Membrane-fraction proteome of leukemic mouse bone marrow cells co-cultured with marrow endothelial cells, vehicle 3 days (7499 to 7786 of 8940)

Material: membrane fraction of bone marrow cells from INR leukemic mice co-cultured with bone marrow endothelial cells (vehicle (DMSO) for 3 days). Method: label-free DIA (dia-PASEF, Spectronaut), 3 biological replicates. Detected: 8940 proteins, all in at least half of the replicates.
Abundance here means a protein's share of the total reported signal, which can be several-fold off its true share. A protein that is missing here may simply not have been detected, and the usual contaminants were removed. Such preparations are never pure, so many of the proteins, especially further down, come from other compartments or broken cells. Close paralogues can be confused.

7499. Orc1  3.6 ppm, annotated in: nucleus
7500. Fam174a  3.6 ppm, annotated in: membrane
7501. Mansc1  3.6 ppm, annotated in: membrane
7502. Kif18a  3.6 ppm, annotated in: cell projection and ruffle
7503. Haus2  3.6 ppm, annotated in: cytoplasm and cytoskeleton
7504. Vsig10  3.6 ppm, annotated in: membrane
7505. Txlng  3.6 ppm, annotated in: nucleus and cytoplasm
7506. Coa6  3.6 ppm, annotated in: mitochondrion
7507. Brwd1  3.6 ppm, annotated in: cytoplasm and nucleus
7508. Tmem40  3.6 ppm, annotated in: membrane
7509. Metrnl  3.6 ppm, annotated in: secreted
7510. Nfe2l1  3.6 ppm, annotated in: endoplasmic reticulum and nucleus
7511. Lmbr1l  3.6 ppm, annotated in: cell membrane and endoplasmic reticulum
7512. Fbxw5  3.6 ppm, annotated in: cytoplasm
7513. Pcmtd2  3.6 ppm, annotated in: cytoplasm
7514. Cpe  3.6 ppm, annotated in: cytoplasmic vesicle and secretory vesicle
7515. Atg4a  3.6 ppm, annotated in: cytoplasm
7516. Gpbp1  3.6 ppm, annotated in: nucleus
7517. Nsmce2  3.5 ppm, annotated in: nucleus and chromosome
7518. Aebp2  3.5 ppm, annotated in: nucleus
7519. Ska2  3.5 ppm, annotated in: cytoplasm and cytoskeleton
7520. Znf598  3.5 ppm, annotated in: cytoplasm and cytosol
7521. Amotl1  3.5 ppm, annotated in: cell junction and tight junction
7522. Znf746  3.5 ppm, annotated in: cytoplasm and nucleus
7523. Aqp9  3.5 ppm, annotated in: cell membrane and basolateral cell membrane
7524. Kif23  3.5 ppm, annotated in: nucleus and cytoplasm
7525. Ldhb  3.5 ppm, annotated in: cytoplasm and mitochondrion
7526. Med28  3.5 ppm, annotated in: nucleus and cytoplasm
7527. Zkscan1  3.5 ppm, annotated in: nucleus
7528. Q9CWU4 – UPF0690 protein C1orf52 homolog  3.5 ppm
7529. Tiam2  3.5 ppm, annotated in: cytoplasm and cell projection
7530. Ercc6  3.5 ppm, annotated in: nucleus and chromosome
7531. Clk4  3.5 ppm, annotated in: nucleus
7532. Ankzf1  3.5 ppm, annotated in: cytoplasm
7533. Mboat1  3.5 ppm, annotated in: endoplasmic reticulum
7534. Camsap1  3.5 ppm, annotated in: cytoplasm and cytoskeleton
7535. Atg12  3.5 ppm, annotated in: cytoplasm and preautophagosomal structure membrane
7536. Smc5  3.5 ppm, annotated in: nucleus and chromosome
7537. Fhip2b  3.5 ppm
7538. Slc19a2  3.5 ppm, annotated in: cell membrane
7539. Ppp1r2  3.5 ppm
7540. Mcoln2  3.5 ppm, annotated in: cell membrane and lysosome
7541. Gan  3.5 ppm, annotated in: cytoplasm and cytoskeleton
7542. Cadm1  3.5 ppm, annotated in: cell membrane and synaptic cell membrane
7543. Desi1  3.5 ppm, annotated in: cytoplasm and nucleus
7544. Smim14  3.5 ppm, annotated in: endoplasmic reticulum
7545. E2f2  3.5 ppm, annotated in: nucleus
7546. Jdp2  3.5 ppm, annotated in: nucleus
7547. Rbm19  3.5 ppm, annotated in: nucleus and nucleolus
7548. Dgkh  3.5 ppm, annotated in: cytoplasm and cell membrane
7549. Emc9  3.5 ppm, annotated in: endoplasmic reticulum
7550. Spring1  3.5 ppm, annotated in: Golgi
7551. Taf3  3.5 ppm, annotated in: nucleus
7552. Mettl5  3.5 ppm, annotated in: nucleus and presynapse
7553. Mmp19  3.5 ppm, annotated in: cell membrane and secreted
7554. Aif1l  3.5 ppm, annotated in: cytoplasm and cytoskeleton
7555. Xaf1  3.4 ppm, annotated in: cytoplasm and nucleus
7556. Spsb2  3.4 ppm, annotated in: cytoplasm and cytosol
7557. Xrcc3  3.4 ppm, annotated in: nucleus and cytoplasm
7558. Spop  3.4 ppm, annotated in: nucleus
7559. Ankrd13d  3.4 ppm, annotated in: cell membrane and late endosome
7560. Otud5  3.4 ppm, annotated in: nucleus
7561. Syt13  3.4 ppm, annotated in: cytoplasmic vesicle membrane
7562. Dynlt3  3.4 ppm, annotated in: nucleus and cytoplasm
7563. Zrsr2  3.4 ppm, annotated in: nucleus
7564. Mdm4  3.4 ppm, annotated in: nucleus
7565. Trim26  3.4 ppm, annotated in: cytoplasm and nucleus
7566. Znf414  3.4 ppm, annotated in: nucleus
7567. Rimoc1  3.4 ppm, annotated in: cytoplasm and cytosol
7568. Immp2l  3.4 ppm, annotated in: mitochondrion
7569. Mettl23  3.4 ppm, annotated in: nucleus and cytoplasm
7570. Xrcc6  3.4 ppm, annotated in: nucleus and chromosome
7571. Eapp  3.4 ppm, annotated in: cytoplasm and nucleus
7572. Mitd1  3.4 ppm, annotated in: late endosome membrane and midbody
7573. Zbtb1  3.4 ppm, annotated in: nucleus and nucleoplasm
7574. Me1  3.4 ppm, annotated in: cytoplasm
7575. Kcnq5  3.4 ppm, annotated in: cell membrane
7576. Tmem268  3.4 ppm, annotated in: cell membrane
7577. Clec16a  3.4 ppm, annotated in: endosome membrane and lysosome
7578. Hgh1  3.4 ppm
7579. Armc9  3.4 ppm, annotated in: cytoplasm and cytoskeleton
7580. Proser1  3.4 ppm
7581. Ckap2  3.4 ppm, annotated in: cytoplasm and cytoskeleton
7582. Lama4  3.4 ppm, annotated in: secreted and extracellular space
7583. Cop1  3.4 ppm, annotated in: nucleus and cytoplasm
7584. Ripk2  3.4 ppm, annotated in: cytoplasm and cell membrane
7585. Trub2  3.4 ppm, annotated in: mitochondrion
7586. Rad51d  3.4 ppm, annotated in: nucleus and chromosome
7587. Neil3  3.4 ppm, annotated in: nucleus and chromosome
7588. Ogfod2  3.4 ppm
7589. Tnfrsf14  3.4 ppm, annotated in: cell membrane
7590. Pdzd11  3.4 ppm, annotated in: cytoplasm and cell junction
7591. Ggact  3.4 ppm
7592. Vegfa  3.4 ppm, annotated in: cytoplasm and nucleus
7593. Ttyh2  3.4 ppm, annotated in: cell membrane
7594. Eef1akmt2  3.4 ppm, annotated in: cytoplasm and nucleus
7595. Cyp39a1  3.4 ppm, annotated in: endoplasmic reticulum and microsome membrane
7596. Ncs1  3.4 ppm, annotated in: Golgi and postsynaptic density
7597. Skil  3.4 ppm
7598. Adamts5  3.3 ppm, annotated in: secreted and extracellular space
7599. Znf740  3.3 ppm, annotated in: nucleus
7600. Acd  3.3 ppm, annotated in: nucleus and chromosome
7601. Prdm10  3.3 ppm, annotated in: nucleus
7602. Slc48a1  3.3 ppm, annotated in: endosome membrane and lysosome
7603. Neurl4  3.3 ppm, annotated in: cytoplasm and cytoskeleton
7604. Top1mt  3.3 ppm, annotated in: mitochondrion
7605. Mtrr  3.3 ppm, annotated in: cytoplasm
7606. Fcgrt  3.3 ppm, annotated in: cell membrane and endosome membrane
7607. Ago3  3.3 ppm, annotated in: cytoplasm and p-body
7608. Tank  3.3 ppm, annotated in: cytoplasm
7609. Slain2  3.3 ppm, annotated in: cytoplasm and cytoskeleton
7610. Zc3hav1l  3.3 ppm
7611. Septin5  3.3 ppm, annotated in: cytoplasm and cytoskeleton
7612. Adnp2  3.3 ppm, annotated in: nucleus
7613. Dctd  3.3 ppm
7614. Ttl  3.3 ppm
7615. Klrb1f  3.3 ppm, annotated in: membrane
7616. Mapre3  3.3 ppm, annotated in: cytoplasm and cytoskeleton
7617. Ferry3  3.3 ppm, annotated in: cytoplasm and early endosome
7618. Fra10ac1  3.3 ppm, annotated in: nucleus
7619. Rnls  3.3 ppm, annotated in: secreted
7620. Fancl  3.3 ppm, annotated in: cytoplasm and nucleus
7621. Slc15a3  3.3 ppm, annotated in: lysosome and endosome membrane
7622. Elk3  3.3 ppm, annotated in: nucleus
7623. Klc4  3.3 ppm, annotated in: cytoplasm and cytoskeleton
7624. Pdlim1  3.3 ppm, annotated in: cytoplasm and cytoskeleton
7625. Tceanc2  3.3 ppm, annotated in: nucleus
7626. Insig1  3.3 ppm, annotated in: endoplasmic reticulum
7627. Rnf181  3.3 ppm
7628. Akt1s1  3.3 ppm, annotated in: cytoplasm and cytosol
7629. Nopchap1  3.3 ppm, annotated in: nucleus
7630. Riox1  3.3 ppm, annotated in: nucleus and nucleolus
7631. Ddx4  3.3 ppm, annotated in: cytoplasm and perinuclear region
7632. Dennd1c  3.3 ppm, annotated in: cytoplasm and cytosol
7633. Foxc2  3.2 ppm, annotated in: nucleus
7634. Arhgap29  3.2 ppm
7635. Tstd2  3.2 ppm
7636. Ift22  3.2 ppm, annotated in: cell projection and cilium
7637. Anapc11  3.2 ppm, annotated in: cytoplasm and nucleus
7638. Hrob  3.2 ppm, annotated in: nucleus and chromosome
7639. Amz2  3.2 ppm
7640. Snrnp25  3.2 ppm, annotated in: nucleus
7641. Tmem86a  3.2 ppm, annotated in: endoplasmic reticulum
7642. Abhd17c  3.2 ppm, annotated in: recycling endosome membrane and cell projection
7643. Aff1  3.2 ppm, annotated in: nucleus
7644. Rell1  3.2 ppm, annotated in: cell membrane
7645. Ggt1  3.2 ppm, annotated in: cell membrane
7646. Ccr5  3.2 ppm, annotated in: cell membrane
7647. Relt  3.2 ppm, annotated in: cell membrane and cytoplasm
7648. Katnal1  3.2 ppm, annotated in: cytoplasm and cytoskeleton
7649. Tsen15  3.2 ppm, annotated in: nucleus and nucleolus
7650. Slx4  3.2 ppm, annotated in: nucleus
7651. Bgn  3.2 ppm, annotated in: secreted and extracellular space
7652. Znf592  3.2 ppm, annotated in: nucleus
7653. Sgcb  3.2 ppm, annotated in: cell membrane and sarcolemma
7654. Fam117b  3.2 ppm
7655. Selenow  3.2 ppm, annotated in: cytoplasm
7656. Acvr1  3.2 ppm, annotated in: membrane
7657. Armc5  3.2 ppm, annotated in: nucleus and chromosome
7658. Kbtbd8  3.2 ppm, annotated in: cytoplasm and cytoskeleton
7659. Filip1l  3.2 ppm, annotated in: cytoplasm and membrane
7660. Chac2  3.2 ppm, annotated in: cytoplasm and cytosol
7661. TCAIM  3.2 ppm, annotated in: mitochondrion
7662. Znrf2  3.2 ppm, annotated in: endosome membrane and lysosome
7663. Ube2q2  3.2 ppm, annotated in: cytoplasm
7664. Mmp2  3.2 ppm, annotated in: secreted and extracellular space
7665. Polr2m  3.2 ppm, annotated in: nucleus
7666. Grap  3.2 ppm, annotated in: membrane and synapse
7667. Ppp1r13b  3.2 ppm, annotated in: cytoplasm and nucleus
7668. Plcd3  3.2 ppm, annotated in: membrane and cytoplasm
7669. Pkd2  3.2 ppm, annotated in: cell projection and cilium membrane
7670. Ubn2  3.1 ppm
7671. Phlpp2  3.1 ppm, annotated in: cytoplasm and membrane
7672. Stab2  3.1 ppm, annotated in: cytoplasm and cell membrane
7673. Epha2  3.1 ppm, annotated in: cell membrane and cell projection
7674. Mcrip2  3.1 ppm, annotated in: cytoplasm and stress granule
7675. Arv1  3.1 ppm, annotated in: endoplasmic reticulum
7676. Polr3g  3.1 ppm, annotated in: nucleus and cytoplasm
7677. Dnajb5  3.1 ppm
7678. Shq1  3.1 ppm, annotated in: cytoplasm and cytosol
7679. Hook2  3.1 ppm, annotated in: cytoplasm and cytoskeleton
7680. Bmal1  3.1 ppm, annotated in: nucleus and cytoplasm
7681. Fcgr4  3.1 ppm, annotated in: cell membrane
7682. Ckmt1  3.1 ppm, annotated in: mitochondrion
7683. Stag3  3.1 ppm, annotated in: nucleus and chromosome
7684. Gpank1  3.1 ppm
7685. Nos1ap  3.1 ppm, annotated in: cell projection and filopodium
7686. Mrpl51  3.1 ppm, annotated in: mitochondrion
7687. Asxl1  3.1 ppm, annotated in: nucleus
7688. Vangl1  3.1 ppm, annotated in: cell membrane
7689. Nfyb  3.1 ppm, annotated in: nucleus
7690. Rbms2  3.1 ppm, annotated in: nucleus
7691. Ndufa1  3.1 ppm, annotated in: mitochondrion
7692. Usp45  3.1 ppm, annotated in: photoreceptor inner segment and cytoplasm
7693. Arhgap22  3.1 ppm, annotated in: cytoplasm and nucleus
7694. Ercc5  3.1 ppm, annotated in: nucleus and chromosome
7695. Mrpl27  3.1 ppm, annotated in: mitochondrion
7696. Stk35  3.1 ppm, annotated in: nucleus and nucleolus
7697. Rab28  3.1 ppm, annotated in: cell membrane and cytoplasm
7698. Clns1a  3.1 ppm, annotated in: cytoplasm and cytosol
7699. Q9CRW3 – UPF0538 protein C2orf76 homolog  3.1 ppm
7700. Gpn3  3 ppm
7701. Clec14a  3 ppm, annotated in: membrane
7702. Med10  3 ppm, annotated in: nucleus
7703. Me3  3 ppm, annotated in: mitochondrion
7704. Dgcr8  3 ppm, annotated in: nucleus and nucleolus
7705. Il2ra  3 ppm, annotated in: membrane
7706. Plekhg3  3 ppm, annotated in: cytoplasm and cytoskeleton
7707. Klhl12  3 ppm, annotated in: cytoplasmic vesicle and copii-coated vesicle
7708. Lysmd3  3 ppm, annotated in: cell membrane and Golgi
7709. Stc1  3 ppm, annotated in: secreted
7710. Pced1b  3 ppm
7711. Kmt2a  3 ppm, annotated in: nucleus
7712. Ces2e  3 ppm, annotated in: microsome
7713. Rsrp1  3 ppm, annotated in: nucleus
7714. Zbtb11  3 ppm, annotated in: nucleus and nucleolus
7715. Plat  3 ppm, annotated in: secreted and extracellular space
7716. Jkamp  3 ppm, annotated in: endoplasmic reticulum
7717. Ppp2r3c  3 ppm, annotated in: nucleus and cytoplasm
7718. Kiaa1328  3 ppm
7719. Gpbp1l1  3 ppm, annotated in: nucleus
7720. Lamtor5  3 ppm, annotated in: lysosome and cytoplasm
7721. Togaram1  3 ppm, annotated in: cell projection and cilium
7722. Znf280c  3 ppm, annotated in: nucleus
7723. Grk3  3 ppm, annotated in: postsynapse and presynapse
7724. Slc7a7  3 ppm, annotated in: basolateral cell membrane
7725. Dctn5  3 ppm, annotated in: cytoplasm and cytoskeleton
7726. Mapk6  3 ppm, annotated in: cytoplasm and nucleus
7727. Zbtb7b  3 ppm, annotated in: nucleus
7728. Spdl1  3 ppm, annotated in: cytoplasm and cytoskeleton
7729. Dhx34  3 ppm
7730. Hemk2  3 ppm, annotated in: nucleus
7731. Maz  3 ppm, annotated in: nucleus
7732. Dcun1d2  3 ppm, annotated in: cytoplasm and nucleus
7733. Ofd1  3 ppm, annotated in: cytoplasm and cytoskeleton
7734. Faap100  3 ppm, annotated in: nucleus
7735. Kcnj2  3 ppm, annotated in: cell membrane and sarcolemma
7736. Slc35d2  3 ppm, annotated in: Golgi
7737. Dsel  3 ppm, annotated in: membrane
7738. Pals1  3 ppm, annotated in: Golgi and cell membrane
7739. Wdr19  3 ppm, annotated in: cell projection and cilium
7740. Pcgf6  3 ppm, annotated in: nucleus
7741. Slu7  2.9 ppm, annotated in: nucleus and cytoplasm
7742. Slc4a8  2.9 ppm, annotated in: cell membrane and apical cell membrane
7743. Tmtc4  2.9 ppm, annotated in: membrane and endoplasmic reticulum
7744. Cfap410  2.9 ppm, annotated in: cell projection and cilium
7745. Fbxo46  2.9 ppm
7746. Rpp21  2.9 ppm, annotated in: nucleus and nucleolus
7747. Rab40c  2.9 ppm, annotated in: cell membrane and cytoplasm
7748. Sgip1  2.9 ppm, annotated in: membrane and clathrin-coated pit
7749. Mrpl30  2.9 ppm, annotated in: mitochondrion
7750. Pyurf  2.9 ppm, annotated in: mitochondrion
7751. Xylt1  2.9 ppm, annotated in: Golgi
7752. Faap24  2.9 ppm, annotated in: nucleus
7753. Bbs4  2.9 ppm, annotated in: cytoplasm and cytoskeleton
7754. Tfcp2  2.9 ppm, annotated in: nucleus
7755. Exoc3l1  2.9 ppm, annotated in: cytoplasmic vesicle and secretory vesicle
7756. Plekha7  2.9 ppm, annotated in: cell junction and adherens junction
7757. Rai1  2.9 ppm, annotated in: cytoplasm and nucleus
7758. Rpap2  2.9 ppm, annotated in: cytoplasm and nucleus
7759. Aif1  2.9 ppm, annotated in: cytoplasm and cytoskeleton
7760. Arhgap35  2.9 ppm, annotated in: cytoplasm and cytoskeleton
7761. Dnmbp  2.9 ppm, annotated in: cytoplasm and Golgi
7762. Tnfsf14  2.9 ppm, annotated in: cell membrane and secreted
7763. Disc1  2.9 ppm, annotated in: cytoplasm and cytoskeleton
7764. Adat2  2.9 ppm
7765. Ptpro  2.9 ppm, annotated in: membrane
7766. Q8K039 – Uncharacterized protein KIAA1143 homolog  2.9 ppm
7767. Bora  2.9 ppm
7768. Nsd1  2.9 ppm, annotated in: nucleus and chromosome
7769. Cyth3  2.9 ppm, annotated in: cytoplasm and cytosol
7770. Klhl15  2.9 ppm, annotated in: nucleus
7771. Tsr2  2.9 ppm
7772. Kansl1  2.9 ppm, annotated in: nucleus and chromosome
7773. Mtmr4  2.9 ppm, annotated in: early endosome membrane and recycling endosome membrane
7774. Mkrn2  2.9 ppm, annotated in: cytoplasm and nucleus
7775. Rnf169  2.9 ppm, annotated in: chromosome and nucleus
7776. Dhx40  2.9 ppm
7777. Ropn1l  2.9 ppm, annotated in: cell projection and cilium
7778. Bicral  2.9 ppm
7779. Meis1  2.9 ppm, annotated in: nucleus
7780. Tlk1  2.9 ppm, annotated in: nucleus
7781. Styx  2.9 ppm, annotated in: nucleus and cytoplasm
7782. Taf5  2.8 ppm, annotated in: nucleus
7783. Kdm6b  2.8 ppm, annotated in: nucleus
7784. Zdhhc9  2.8 ppm, annotated in: endoplasmic reticulum and Golgi
7785. Ecd  2.8 ppm, annotated in: cytoplasm and nucleus
7786. Jun  2.8 ppm, annotated in: nucleus